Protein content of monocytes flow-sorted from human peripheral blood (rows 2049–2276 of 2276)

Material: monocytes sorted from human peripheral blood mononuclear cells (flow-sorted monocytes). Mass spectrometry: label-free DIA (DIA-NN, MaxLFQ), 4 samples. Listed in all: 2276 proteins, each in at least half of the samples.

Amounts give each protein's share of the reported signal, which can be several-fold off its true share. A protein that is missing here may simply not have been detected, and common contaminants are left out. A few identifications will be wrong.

HOOK3 (Protein Hook homolog 3): 17 ppm; CCDC88B (Coiled-coil domain-containing protein 88B): 16 ppm; SRGAP2 (SLIT-ROBO Rho GTPase-activating protein 2): 16 ppm; PPP2R5D (Serine/threonine-protein phosphatase 2A 56 kDa regulatory subunit delta isoform): 16 ppm, detected in 3 of 4; STRN (Striatin): 16 ppm; CHD4 (Chromodomain-helicase-DNA-binding protein 4): 16 ppm; TBC1D15 (TBC1 domain family member 15): 16 ppm, detected in 3 of 4; GDPD3 (Lysophospholipase D GDPD3): 16 ppm; UBR4 (E3 ubiquitin-protein ligase UBR4): 16 ppm; ABCD3 (ATP-binding cassette sub-family D member 3): 16 ppm; PPP4R1 (Serine/threonine-protein phosphatase 4 regulatory subunit 1): 16 ppm; MYG1 (MYG1 exonuclease): 16 ppm; CR1 (Complement receptor type 1): 16 ppm; MYH2 (Myosin-2): 16 ppm, detected in 3 of 4; ARGLU1 (Arginine and glutamate-rich protein 1): 16 ppm; CLPP (ATP-dependent Clp protease proteolytic subunit, mitochondrial): 16 ppm, detected in 3 of 4; AP2A2 (AP-2 complex subunit alpha-2): 16 ppm, detected in 3 of 4; NMNAT1 (Nicotinamide/nicotinic acid mononucleotide adenylyltransferase 1): 16 ppm; ATP6V0A1 (V-type proton ATPase 116 kDa subunit a 1): 16 ppm; ABR (Active breakpoint cluster region-related protein): 15 ppm; PACS1 (Phosphofurin acidic cluster sorting protein 1): 15 ppm, detected in 2 of 4; HEATR5B (HEAT repeat-containing protein 5B): 15 ppm, detected in 3 of 4; METAP1 (Methionine aminopeptidase 1): 15 ppm; GYS1 (Glycogen [starch] synthase, muscle): 15 ppm.
OTULIN (Ubiquitin thioesterase otulin): 15 ppm; RAP1GAP2 (Rap1 GTPase-activating protein 2): 15 ppm; H6PD (GDH/6PGL endoplasmic bifunctional protein): 15 ppm; ARHGAP15 (Rho GTPase-activating protein 15): 15 ppm; DR1 (Protein Dr1): 15 ppm, detected in 3 of 4; DDX42 (ATP-dependent RNA helicase DDX42): 15 ppm; ARHGAP27 (Rho GTPase-activating protein 27): 15 ppm, detected in 3 of 4; NUP37 (Nucleoporin Nup37): 15 ppm; SF3B6 (Splicing factor 3B subunit 6): 15 ppm, detected in 2 of 4; PEX11B (Peroxisomal membrane protein 11B): 15 ppm, detected in 3 of 4; EIF1B/EIF1 (Eukaryotic translation initiation factor 1b): 15 ppm; RGS10 (Regulator of G-protein signaling 10): 15 ppm, detected in 3 of 4; THOC1 (THO complex subunit 1): 15 ppm; DIDO1 (Death-inducer obliterator 1): 15 ppm; RPL36 (Large ribosomal subunit protein eL36): 14 ppm, detected in 2 of 4; MAP2K6 (Dual specificity mitogen-activated protein kinase kinase 6): 14 ppm; USP47 (Ubiquitin carboxyl-terminal hydrolase 47): 14 ppm; HLA-DQB1 (HLA class II histocompatibility antigen, DQ beta 1 chain): 14 ppm, detected in 2 of 4; MAP2K4 (Dual specificity mitogen-activated protein kinase kinase 4): 14 ppm, detected in 2 of 4; PAFAH1B2 (Platelet-activating factor acetylhydrolase IB subunit alpha2): 14 ppm; NUP153 (Nuclear pore complex protein Nup153): 14 ppm; EXOSC9 (Exosome complex component RRP45): 14 ppm, detected in 3 of 4; ARSA (Arylsulfatase A): 14 ppm, detected in 3 of 4; CRNKL1 (Crooked neck-like protein 1): 14 ppm, detected in 3 of 4.
SLAIN2 (SLAIN motif-containing protein 2): 14 ppm, detected in 2 of 4; RFC3 (Replication factor C subunit 3): 13 ppm; LAMTOR2 (Ragulator complex protein LAMTOR2): 13 ppm; ISG15 (Ubiquitin-like protein ISG15): 13 ppm; CASP8 (Caspase-8): 13 ppm, detected in 3 of 4; PRPSAP1 (Phosphoribosyl pyrophosphate synthase-associated protein 1): 13 ppm; FECH (Ferrochelatase, mitochondrial): 13 ppm; CUL3 (Cullin-3): 13 ppm; PAPOLA (Poly(A) polymerase alpha): 13 ppm; DIS3 (Exosome complex exonuclease RRP44): 13 ppm; GABPA (GA-binding protein alpha chain): 13 ppm; TERF2IP (Telomeric repeat-binding factor 2-interacting protein 1): 13 ppm; NUP62 (Nuclear pore glycoprotein p62): 13 ppm; MTREX (Exosome RNA helicase MTR4): 13 ppm; COPE (Coatomer subunit epsilon): 13 ppm; COPS8 (COP9 signalosome complex subunit 8): 13 ppm, detected in 3 of 4; DTD1 (D-aminoacyl-tRNA deacylase 1): 13 ppm; EXOSC6 (Exosome complex component MTR3): 13 ppm; WDR18 (WD repeat-containing protein 18): 13 ppm, detected in 3 of 4; PSMD5 (26S proteasome non-ATPase regulatory subunit 5): 13 ppm; NDUFS2 (NADH dehydrogenase [ubiquinone] iron-sulfur protein 2, mitochondrial): 13 ppm; PPP2R5A (Serine/threonine-protein phosphatase 2A 56 kDa regulatory subunit alpha isoform): 13 ppm; GIMAP5 (GTPase IMAP family member 5): 13 ppm; OAT (Ornithine aminotransferase, mitochondrial): 12 ppm.
NDUFA13 (NADH dehydrogenase [ubiquinone] 1 alpha subcomplex subunit 13): 12 ppm, detected in 3 of 4; TLE3 (Transducin-like enhancer protein 3): 12 ppm; PPIL2 (RING-type E3 ubiquitin-protein ligase PPIL2): 12 ppm; ACADSB (Short/branched chain specific acyl-CoA dehydrogenase, mitochondrial): 12 ppm; GFM1 (Elongation factor G, mitochondrial): 12 ppm; ZC3H15 (Zinc finger CCCH domain-containing protein 15): 12 ppm, detected in 3 of 4; MRE11 (Double-strand break repair protein MRE11): 12 ppm; ADA (Adenosine deaminase): 12 ppm, detected in 2 of 4; SUMF2 (Inactive C-alpha-formylglycine-generating enzyme 2): 12 ppm; COQ5 (2-methoxy-6-polyprenyl-1,4-benzoquinol methylase, mitochondrial): 12 ppm; EP300 (Histone acetyltransferase p300): 12 ppm; ACOT1 (Acyl-coenzyme A thioesterase 1): 12 ppm; THYN1 (Thymocyte nuclear protein 1): 12 ppm, detected in 3 of 4; MECP2 (Methyl-CpG-binding protein 2): 12 ppm; COL2A1 (Collagen alpha-1(II) chain): 12 ppm, detected in 2 of 4; RPL9 (Large ribosomal subunit protein uL6): 11 ppm; NR3C1 (Glucocorticoid receptor): 11 ppm; TCOF1 (Treacle protein): 11 ppm, detected in 2 of 4; TRNT1 (CCA tRNA nucleotidyltransferase 1, mitochondrial): 11 ppm, detected in 3 of 4; GGA2 (ADP-ribosylation factor-binding protein GGA2): 11 ppm, detected in 3 of 4; FLYWCH2 (FLYWCH family member 2): 11 ppm; MCTS1 (Malignant T-cell-amplified sequence 1): 11 ppm, detected in 3 of 4; NRBP1 (Nuclear receptor-binding protein): 11 ppm; LSS (Lanosterol synthase): 11 ppm, detected in 2 of 4.
SEH1L (Nucleoporin SEH1): 11 ppm; LMNA (Prelamin-A/C): 11 ppm, detected in 3 of 4; NDUFA8 (NADH dehydrogenase [ubiquinone] 1 alpha subcomplex subunit 8): 11 ppm; PIK3R4 (Phosphoinositide 3-kinase regulatory subunit 4): 11 ppm; GATAD2A (Transcriptional repressor p66-alpha): 11 ppm, detected in 3 of 4; DDX23 (Probable ATP-dependent RNA helicase DDX23): 11 ppm, detected in 3 of 4; CDK11B/CDK11A (Cyclin-dependent kinase 11B): 11 ppm, detected in 2 of 4; CGGBP1 (CGG triplet repeat-binding protein 1): 11 ppm, detected in 3 of 4; SNAP29 (Synaptosomal-associated protein 29): 11 ppm; RAP1A (Ras-related protein Rap-1A): 11 ppm, detected in 2 of 4; NUP155 (Nuclear pore complex protein Nup155): 11 ppm; LRBA (Lipopolysaccharide-responsive and beige-like anchor protein): 11 ppm, detected in 2 of 4; TAF15 (TATA-binding protein-associated factor 2N): 10 ppm; NLN (Neurolysin, mitochondrial): 10 ppm; RNMT (mRNA cap guanine-N(7) methyltransferase): 10 ppm, detected in 3 of 4; ZMPSTE24 (CAAX prenyl protease 1 homolog): 10 ppm, detected in 3 of 4; EEIG1 (Early estrogen-induced gene 1 protein): 10 ppm, detected in 2 of 4; PHACTR2 (Phosphatase and actin regulator 2): 10 ppm, detected in 3 of 4; LNPK (Endoplasmic reticulum junction formation protein lunapark): 10 ppm; RAB9A (Ras-related protein Rab-9A): 9.7 ppm; CPSF3 (Cleavage and polyadenylation specificity factor subunit 3): 9.7 ppm; EML3 (Echinoderm microtubule-associated protein-like 3): 9.6 ppm; MCM7 (DNA replication licensing factor MCM7): 9.6 ppm; CNK3/IPCEF1/IPCEF1 (CNK3/IPCEF1 fusion protein): 9.6 ppm.
NOP2 (28S rRNA (cytosine(4447)-C(5))-methyltransferase): 9.5 ppm; SAMSN1 (SAM domain-containing protein SAMSN-1): 9.4 ppm; C11orf68 (UPF0696 protein C11orf68): 9.3 ppm, detected in 2 of 4; CEP41 (Centrosomal protein of 41 kDa): 9.3 ppm, detected in 2 of 4; NR2C2 (Nuclear receptor subfamily 2 group C member 2): 9.3 ppm, detected in 2 of 4; GTPBP1 (GTP-binding protein 1): 9.3 ppm, detected in 3 of 4; USP24 (Ubiquitin carboxyl-terminal hydrolase 24): 9.3 ppm; RAB29 (Ras-related protein Rab-7L1): 9.2 ppm, detected in 3 of 4; CTSV (Cathepsin L2): 9.2 ppm; ITPR1 (Inositol 1,4,5-trisphosphate-gated calcium channel ITPR1): 9.1 ppm; SNRPC (U1 small nuclear ribonucleoprotein C): 9 ppm, detected in 3 of 4; SNCA (Alpha-synuclein): 8.9 ppm, detected in 3 of 4; GLRX (Glutaredoxin-1): 8.9 ppm; HLA-DPA1 (HLA class II histocompatibility antigen, DP alpha 1 chain): 8.9 ppm, detected in 2 of 4; AASDHPPT (L-aminoadipate-semialdehyde dehydrogenase-phosphopantetheinyl transferase): 8.8 ppm; ZC3H4 (Zinc finger CCCH domain-containing protein 4): 8.8 ppm; BABAM2 (BRISC and BRCA1-A complex member 2): 8.8 ppm; ATM (Serine-protein kinase ATM): 8.8 ppm; UTRN (Utrophin): 8.5 ppm, detected in 2 of 4; PPIL3 (Peptidyl-prolyl cis-trans isomerase-like 3): 8.5 ppm; CBR3 (Carbonyl reductase [NADPH] 3): 8.2 ppm, detected in 3 of 4; ITSN2 (Intersectin-2): 8.2 ppm, detected in 2 of 4; DERA (Deoxyribose-phosphate aldolase): 8.2 ppm; CPSF2 (Cleavage and polyadenylation specificity factor subunit 2): 8 ppm.
HLA-DPB1 (HLA class II histocompatibility antigen, DP beta 1 chain): 7.9 ppm, detected in 3 of 4; PCYOX1 (Prenylcysteine oxidase 1): 7.8 ppm, detected in 3 of 4; RRAS2 (Ras-related protein R-Ras2): 7.8 ppm, detected in 2 of 4; UNC45A (Protein unc-45 homolog A): 7.7 ppm, detected in 3 of 4; DDX39A (ATP-dependent RNA helicase DDX39A): 7.7 ppm; NAAA (N-acylethanolamine-hydrolyzing acid amidase): 7.7 ppm; PPP1R2 (Protein phosphatase inhibitor 2): 7.5 ppm, detected in 2 of 4; MAP1S (Microtubule-associated protein 1S): 7.5 ppm, detected in 3 of 4; GCDH (Glutaryl-CoA dehydrogenase, mitochondrial): 7.3 ppm, detected in 3 of 4; LSM12 (Protein LSM12): 7.3 ppm, detected in 2 of 4; CD2AP (CD2-associated protein): 7.3 ppm; TACC3 (Transforming acidic coiled-coil-containing protein 3): 7.2 ppm, detected in 3 of 4; ALOXE3 (Hydroperoxide isomerase ALOXE3): 7.2 ppm, detected in 2 of 4; VPS35L (VPS35 endosomal protein-sorting factor-like): 7.1 ppm; CARD9 (Caspase recruitment domain-containing protein 9): 7 ppm; CHMP7 (Charged multivesicular body protein 7): 7 ppm, detected in 3 of 4; KYNU (Kynureninase): 6.9 ppm; SLTM (SAFB-like transcription modulator): 6.9 ppm, detected in 2 of 4; BANF1 (Barrier-to-autointegration factor): 6.9 ppm; RHOT2 (Mitochondrial Rho GTPase 2): 6.9 ppm; ELP1 (Elongator complex protein 1): 6.7 ppm; AGK (Acylglycerol kinase, mitochondrial): 6.6 ppm, detected in 2 of 4; CCT6B (T-complex protein 1 subunit zeta-2): 6.5 ppm, detected in 3 of 4; CUL2 (Cullin-2): 6.4 ppm, detected in 2 of 4.
ROCK2 (Rho-associated protein kinase 2): 6.4 ppm, detected in 3 of 4; PURB (Transcriptional regulator protein Pur-beta): 6.4 ppm; SLC25A13 (Electrogenic aspartate/glutamate antiporter SLC25A13, mitochondrial): 6.3 ppm, detected in 3 of 4; STAG2 (Cohesin subunit SA-2): 6.2 ppm, detected in 2 of 4; DGKA (Diacylglycerol kinase alpha): 6.2 ppm, detected in 2 of 4; OGT (UDP-N-acetylglucosamine--peptide N-acetylglucosaminyltransferase 110 kDa subunit): 6.1 ppm, detected in 2 of 4; TERF2 (Telomeric repeat-binding factor 2): 5.9 ppm, detected in 3 of 4; TIMM44 (Mitochondrial import inner membrane translocase subunit TIM44): 5.7 ppm, detected in 2 of 4; MYH11 (Myosin-11): 5.6 ppm; POU2F2 (POU domain, class 2, transcription factor 2): 5.4 ppm, detected in 2 of 4; CENPC (Centromere protein C): 5.2 ppm, detected in 2 of 4; DFFA (DNA fragmentation factor subunit alpha): 5.2 ppm, detected in 2 of 4; DBI (Acyl-CoA-binding protein): 5.2 ppm; HMOX2 (Heme oxygenase 2): 5.1 ppm, detected in 2 of 4; RASA3 (Ras GTPase-activating protein 3): 5 ppm, detected in 2 of 4; NCOA5 (Nuclear receptor coactivator 5): 4.8 ppm, detected in 2 of 4; MIA2 (Melanoma inhibitory activity protein 2): 4.6 ppm; MYH13 (Myosin-13): 4.6 ppm, detected in 2 of 4; OAS3 (2'-5'-oligoadenylate synthase 3): 4.6 ppm, detected in 2 of 4; PDPR (Pyruvate dehydrogenase phosphatase regulatory subunit, mitochondrial): 4.3 ppm, detected in 2 of 4; FAHD1 (Oxaloacetate tautomerase FAHD1, mitochondrial): 4.3 ppm; GAR1 (H/ACA ribonucleoprotein complex subunit 1): 4.2 ppm; CPOX (Oxygen-dependent coproporphyrinogen-III oxidase, mitochondrial): 3.9 ppm, detected in 2 of 4; RFX5 (DNA-binding protein RFX5): 3.9 ppm, detected in 2 of 4.
CKAP5 (Cytoskeleton-associated protein 5): 3.8 ppm, detected in 2 of 4; SP3 (Transcription factor Sp3): 3.8 ppm, detected in 2 of 4; ABCF2 (ATP-binding cassette sub-family F member 2): 3.7 ppm, detected in 3 of 4; EVL (Ena/VASP-like protein): 3.6 ppm, detected in 2 of 4; GLS (Glutaminase kidney isoform, mitochondrial): 3.6 ppm, detected in 3 of 4; FLI1 (Friend leukemia integration 1 transcription factor): 3.6 ppm, detected in 2 of 4; CMAS (N-acylneuraminate cytidylyltransferase): 3.5 ppm, detected in 2 of 4; EPPK1 (Epiplakin): 3.4 ppm, detected in 2 of 4; XPOT (Exportin-T): 3.3 ppm, detected in 2 of 4; IL36G (Interleukin-36 gamma): 3.1 ppm, detected in 2 of 4; DNAJC5 (DnaJ homolog subfamily C member 5): 3 ppm, detected in 3 of 4; RGS3 (Regulator of G-protein signaling 3): 3 ppm, detected in 2 of 4; WDR36 (WD repeat-containing protein 36): 3 ppm, detected in 2 of 4; TRMT6 (tRNA (adenine(58)-N(1))-methyltransferase non-catalytic subunit TRM6): 2.9 ppm, detected in 3 of 4; FHL1 (Four and a half LIM domains protein 1): 2.6 ppm, detected in 2 of 4; USP39 (Ubiquitin carboxyl-terminal hydrolase 39): 2.5 ppm, detected in 2 of 4; NOSIP (Nitric oxide synthase-interacting protein): 2.3 ppm, detected in 2 of 4; NDRG2 (Protein NDRG2): 2.3 ppm, detected in 2 of 4; DNAJA3 (DnaJ homolog subfamily A member 3, mitochondrial): 2.2 ppm, detected in 3 of 4; KDM1A (Lysine-specific histone demethylase 1A): 2.2 ppm, detected in 2 of 4; ITGB3 (Integrin beta-3): 2.1 ppm, detected in 2 of 4; POLR2M (DNA-directed RNA polymerase II subunit GRINL1A): 1.9 ppm, detected in 2 of 4; PTGES2 (Prostaglandin E synthase 2): 1.9 ppm, detected in 2 of 4; TBC1D2 (TBC1 domain family member 2A): 1.8 ppm, detected in 2 of 4.
MVD (Diphosphomevalonate decarboxylase): 1.4 ppm, detected in 2 of 4; IRF8 (Interferon regulatory factor 8): 1.4 ppm, detected in 3 of 4; PPIL1 (Peptidyl-prolyl cis-trans isomerase-like 1): 1.1 ppm, detected in 2 of 4; PURA (Transcriptional activator protein Pur-alpha): 1.1 ppm, detected in 2 of 4; PTDSS1 (Phosphatidylserine synthase 1): 1 ppm, detected in 2 of 4; SDR9C7 (Short-chain dehydrogenase/reductase family 9C member 7): 0.86 ppm, detected in 2 of 4; ARHGEF7 (Rho guanine nucleotide exchange factor 7): 0.68 ppm, detected in 2 of 4; RNASE7 (Ribonuclease 7): 0.55 ppm, detected in 2 of 4; NAT10 (RNA cytidine acetyltransferase): 0.54 ppm, detected in 2 of 4; TNXB (Tenascin-X): 0.47 ppm, detected in 2 of 4; CP (Ceruloplasmin): 0.46 ppm, detected in 2 of 4; APOBEC3A/APOBEC3B (DNA dC->dU-editing enzyme APOBEC-3A): 0.44 ppm, detected in 2 of 4.